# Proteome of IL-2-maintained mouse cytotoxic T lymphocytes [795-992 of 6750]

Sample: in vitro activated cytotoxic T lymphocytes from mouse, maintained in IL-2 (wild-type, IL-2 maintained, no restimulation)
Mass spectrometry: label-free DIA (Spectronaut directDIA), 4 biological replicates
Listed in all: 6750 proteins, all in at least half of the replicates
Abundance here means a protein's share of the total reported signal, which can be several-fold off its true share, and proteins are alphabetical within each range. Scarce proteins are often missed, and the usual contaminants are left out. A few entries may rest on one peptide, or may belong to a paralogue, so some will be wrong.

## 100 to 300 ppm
Acaa2 (3-ketoacyl-CoA thiolase, mitochondrial); Acap1 (Arf-GAP with coiled-coil, ANK repeat and PH domain-containing protein 1); Acat2 (Acetyl-CoA acetyltransferase, cytosolic); Aimp2 (Aminoacyl tRNA synthase complex-interacting multifunctional protein 2); Anxa7 (Annexin A7); Ap2m1 (AP-2 complex subunit mu); Apex1 (DNA repair nuclease/redox regulator APEX1); Apobec3 (DNA dC->dU-editing enzyme APOBEC-3); Arf6 (ADP-ribosylation factor 6); Arhgap45 (Rho GTPase-activating protein 45); Arhgef2 (Rho guanine nucleotide exchange factor 2); Arpp19 (cAMP-regulated phosphoprotein 19); Atp1b3 (Sodium/potassium-transporting ATPase subunit beta-3); Atp5f1c (ATP synthase F(1) complex subunit gamma, mitochondrial); Atp5me (ATP synthase F(0) complex subunit e, mitochondrial); Atp5pb (ATP synthase peripheral stalk subunit b, mitochondrial); Atp6v1a (V-type proton ATPase catalytic subunit A); Atp6v1b2 (V-type proton ATPase subunit B, brain isoform).
Banf1 (Barrier-to-autointegration factor); Basp1 (Brain acid soluble protein 1); Baz1b (Tyrosine-protein kinase BAZ1B); Bdh1 (D-beta-hydroxybutyrate dehydrogenase, mitochondrial); Bin2 (Bridging integrator 2); Blmh (Bleomycin hydrolase); Capns1 (Calpain small subunit 1); Cat (Catalase); Cd48 (CD48 antigen); Cdc5l (Cell division cycle 5-like protein); Cdk6 (Cyclin-dependent kinase 6); Cdkn1b (Cyclin-dependent kinase inhibitor 1B); Cnn2 (Calponin-2); Cops4 (COP9 signalosome complex subunit 4); Cox6c (Cytochrome c oxidase subunit 6C); Crmp1 (Dihydropyrimidinase-related protein 1); Ctps1 (CTP synthase 1); Cul3 (Cullin-3).
Cyb5a (Cytochrome b5); Cyfip1 (Cytoplasmic FMR1-interacting protein 1); Dbi (Acyl-CoA-binding protein); Ddx19a (ATP-dependent RNA helicase DDX19A); Ddx42 (ATP-dependent RNA helicase DDX42); Dffa (DNA fragmentation factor subunit alpha); Dhfr (Dihydrofolate reductase); Dld (Dihydrolipoyl dehydrogenase, mitochondrial); Dnaja1 (DnaJ homolog subfamily A member 1); Dnajb11 (DnaJ homolog subfamily B member 11); Dock10 (Dedicator of cytokinesis protein 10); Edc4 (Enhancer of mRNA-decapping protein 4); Eef1a2 (Elongation factor 1-alpha 2); Eif2s3x (Eukaryotic translation initiation factor 2 subunit 3, X-linked); Eif3j1 (Eukaryotic translation initiation factor 3 subunit J-A); Elk4 (ETS domain-containing protein Elk-4); Erp29 (Endoplasmic reticulum resident protein 29); Erp44 (Endoplasmic reticulum resident protein 44).
Evl (Ena/VASP-like protein); Ezh2 (Histone-lysine N-methyltransferase EZH2); Fam107b (Protein FAM107B); FAM120A (Constitutive coactivator of PPAR-gamma-like protein 1); Far1 (Fatty acyl-CoA reductase 1); Fen1 (Flap endonuclease 1); Gfpt1 (Glutamine--fructose-6-phosphate aminotransferase [isomerizing] 1); Glod4 (Glyoxalase domain-containing protein 4); Glrx3 (Glutaredoxin-3); Gmfg (Glia maturation factor gamma); Gpd2 (Glycerol-3-phosphate dehydrogenase, mitochondrial); Grap2 (GRB2-related adaptor protein 2); Grb2 (Growth factor receptor-bound protein 2); Gtf2i (General transcription factor II-I); Haao (3-hydroxyanthranilate 3,4-dioxygenase); Hadhb (Trifunctional enzyme subunit beta, mitochondrial); Hdgf (Hepatoma-derived growth factor); Hibadh (3-hydroxyisobutyrate dehydrogenase, mitochondrial).
Hnrnpdl (Heterogeneous nuclear ribonucleoprotein D-like); Hnrnpul1 (Heterogeneous nuclear ribonucleoprotein U-like protein 1); Hsd17b12 (Very-long-chain 3-oxoacyl-CoA reductase); Hspa14 (Heat shock 70 kDa protein 14); Huwe1 (E3 ubiquitin-protein ligase HUWE1); Idh3b (Isocitrate dehydrogenase [NAD] subunit, mitochondrial); Igf2r (Cation-independent mannose-6-phosphate receptor); Il16 (Pro-interleukin-16); Il2ra (Interleukin-2 receptor subunit alpha); Ilf2 (Interleukin enhancer-binding factor 2); Isyna1 (Inositol-3-phosphate synthase 1); Kcnab2 (Voltage-gated potassium channel subunit beta-2); Kif15 (Kinesin-like protein KIF15); Kif5b (Kinesin-1 heavy chain); Lap3 (Cytosol aminopeptidase); Lcp2 (Lymphocyte cytosolic protein 2); Lmnb2 (Lamin-B2); Lrrc8c (Volume-regulated anion channel subunit LRRC8C).
Lrrfip1 (Leucine-rich repeat flightless-interacting protein 1); Luc7l2 (Putative RNA-binding protein Luc7-like 2); Magoh (Protein mago nashi homolog); Manf (Mesencephalic astrocyte-derived neurotrophic factor); Map3k19 (Mitogen-activated protein kinase kinase kinase 19); Mical1 ([F-actin]-monooxygenase MICAL1); Mkln1 (Muskelin); Mogs (Mannosyl-oligosaccharide glucosidase); Mrto4 (mRNA turnover protein 4 homolog); Mtch2 (Mitochondrial carrier homolog 2); Mtco2 (Cytochrome c oxidase subunit 2); Mtrex (Exosome RNA helicase MTR4); Myg1 (MYG1 exonuclease); Nans (N-acetylneuraminate-9-phosphate synthase); Nbeal2 (Neurobeachin-like protein 2); Ncaph (Condensin complex subunit 2); Ndufs1 (NADH-ubiquinone oxidoreductase 75 kDa subunit, mitochondrial); Nfatc2 (Nuclear factor of activated T-cells, cytoplasmic 2).
Nop2 (28S rRNA (cytosine-C(5))-methyltransferase); Npc2 (NPC intracellular cholesterol transporter 2); Nrdc (Nardilysin); Nup133 (Nuclear pore complex protein Nup133); Nup85 (Nuclear pore complex protein Nup85); Oat (Ornithine aminotransferase, mitochondrial); Ogt (UDP-N-acetylglucosamine--peptide N-acetylglucosaminyltransferase 110 kDa subunit); Ola1 (Obg-like ATPase 1); Otub1 (Ubiquitin thioesterase OTUB1); Pabpn1 (Polyadenylate-binding protein 2); Pdha1 (Pyruvate dehydrogenase E1 component subunit alpha, somatic form, mitochondrial); Pdhb (Pyruvate dehydrogenase E1 component subunit beta, mitochondrial); Pdlim1 (PDZ and LIM domain protein 1); Pds5b (Sister chromatid cohesion protein PDS5 homolog B); Pitrm1 (Presequence protease, mitochondrial); Plaa (Phospholipase A-2-activating protein); Plac8 (Placenta-specific gene 8 protein); Polr2a (DNA-directed RNA polymerase II subunit RPB1).
Ppp1ca (Serine/threonine-protein phosphatase PP1-alpha catalytic subunit); Ppp1r7 (Protein phosphatase 1 regulatory subunit 7); Ppp3cb (Serine/threonine-protein phosphatase 2B catalytic subunit beta isoform); Prf1 (Perforin-1); Prkar1a (cAMP-dependent protein kinase type I-alpha regulatory subunit); Prpf6 (Pre-mRNA-processing factor 6); Psip1 (PC4 and SFRS1-interacting protein); Psmd14 (26S proteasome non-ATPase regulatory subunit 14); Psmd7 (26S proteasome non-ATPase regulatory subunit 7); Psmd8 (26S proteasome non-ATPase regulatory subunit 8); Psme3 (Proteasome activator complex subunit 3); Ptbp3 (Polypyrimidine tract-binding protein 3); Ptk2b (Protein-tyrosine kinase 2-beta); Ptpn1 (Tyrosine-protein phosphatase non-receptor type 1); Rab2a (Ras-related protein Rab-2A); Rab5a (Ras-related protein Rab-5A); Raver1 (Ribonucleoprotein PTB-binding 1); Rbbp7 (Histone-binding protein RBBP7).
Rbm8a (RNA-binding protein 8A); Rbpj (Recombining binding protein suppressor of hairless); Rhoa (Transforming protein RhoA); Rif1 (Telomere-associated protein RIF1); Rnpep (Aminopeptidase B); Rpl37a (Large ribosomal subunit protein eL43); Rpl39 (Large ribosomal subunit protein eL39); Rps15 (Small ribosomal subunit protein uS19); Rps6ka3 (Ribosomal protein S6 kinase alpha-3); Rttn (Rotatin); Sar1b (Small COPII coat GTPase SAR1B); Sash3 (SAM and SH3 domain-containing protein 3); Sec23a (Protein transport protein Sec23A); Sec23b (Protein transport protein Sec23B); Sec24c (SEC24 homolog C, COPII coat complex component); Sec61a1 (Protein transport protein Sec61 subunit alpha isoform 1); Septin2 (Septin-2); Shmt1 (Serine hydroxymethyltransferase, cytosolic).
Slc2a3 (Solute carrier family 2, facilitated glucose transporter member 3); Smarca4 (SWI/SNF-related matrix-associated actin-dependent regulator of chromatin subfamily A member 4); Smu1 (WD40 repeat-containing protein SMU1); Snrpd1 (Small nuclear ribonucleoprotein Sm D1); Snx2 (Sorting nexin-2); Son (Protein SON); Spcs2 (Signal peptidase complex subunit 2); Srp54 (Signal recognition particle subunit SRP54); Srp68 (Signal recognition particle subunit SRP68); Srsf6 (Serine/arginine-rich splicing factor 6); Ssr1 (Translocon-associated protein subunit alpha); Ssr4 (Translocon-associated protein subunit delta); Stat5b (Signal transducer and activator of transcription 5B); Stt3a (Dolichyl-diphosphooligosaccharide--protein glycosyltransferase subunit STT3A); Supt5h (Transcription elongation factor SPT5); Tbl3 (Transducin beta-like protein 3); Tcea1 (Transcription elongation factor A protein 1); Tcerg1 (Transcription elongation regulator 1).
Tecr (Very-long-chain enoyl-CoA reductase); Tmed10 (Transmembrane emp24 domain-containing protein 10); Tmod3 (Tropomodulin-3); Tomm34 (Mitochondrial import receptor subunit TOM34); Tra2b (Transformer-2 protein homolog beta); Ttll12 (Tubulin--tyrosine ligase-like protein 12); Twf2 (Twinfilin-2); Txnrd1 (Thioredoxin reductase 1, cytoplasmic); Ubap2l (Ubiquitin-associated protein 2-like); Ubr4 (E3 ubiquitin-protein ligase UBR4); Ubr5 (E3 ubiquitin-protein ligase UBR5); Uchl5 (Ubiquitin carboxyl-terminal hydrolase isozyme L5); Uhrf1 (E3 ubiquitin-protein ligase UHRF1); Usp7 (Ubiquitin carboxyl-terminal hydrolase 7); Vdac3 (Non-selective voltage-gated ion channel VDAC3); Was (Actin nucleation-promoting factor WAS); Wnk1 (Serine/threonine-protein kinase WNK1); Zc3hav1 (Zinc finger CCCH-type antiviral protein 1).